## Kmt2d (Histone-lysine N-methyltransferase 2D) in Rattus norvegicus [A0A0G2JVD6]

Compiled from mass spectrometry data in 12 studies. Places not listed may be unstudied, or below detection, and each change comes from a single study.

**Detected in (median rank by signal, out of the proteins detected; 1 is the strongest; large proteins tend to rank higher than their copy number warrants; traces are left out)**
neurointermediate lobe of pituitary | no. 1900 of 7800 (1 study)
heart | no. 2000 of 6400 (3 studies, 920 to 2100)
INS-1E cells | no. 3300 of 10000 (1 study)
thymus | no. 2200 of 3800 (1 study)
R28 cells | no. 2600 of 4200 (1 study)
prostate | no. 2600 of 3900 (1 study)
frontal cortex | no. 3000 of 4800 (1 study)
INS-1 cells | no. 3300 of 5000 (1 study)

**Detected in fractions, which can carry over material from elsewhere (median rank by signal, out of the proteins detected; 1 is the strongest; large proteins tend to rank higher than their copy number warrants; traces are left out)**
INS-1E cells, membranes | no. 1600 of 9300 (1 study)

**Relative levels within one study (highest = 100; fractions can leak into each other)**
fractions of INS-1E cells: membranes 100, whole 39, nucleus 23, cytoplasm 17

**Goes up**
3 days of differentiation vs undifferentiated myoblasts, in membrane-enriched fraction of rat L6 myoblast cell line differentiated into myotubes: 1.4× (n=3)
7-day myotubes vs undifferentiated myoblasts, in membrane-enriched fraction of rat L6 myoblast cell line differentiated into myotubes: 2× (n=3)

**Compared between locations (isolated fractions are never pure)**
cytoplasm vs total lysate, in Rattus norvegicus INS-1E cells: 3× lower (n=3)
membrane fraction vs total lysate, in Rattus norvegicus INS-1E cells: 2.1× higher (n=3)
nucleus vs total lysate, in Rattus norvegicus INS-1E cells: 1.8× lower (n=3)

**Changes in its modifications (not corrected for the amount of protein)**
S2299 phosphorylation (A0A0G2JVD6): hyperosmotic stress vs untreated, in differentiated rat L6 myotubes: 2× higher (n=3)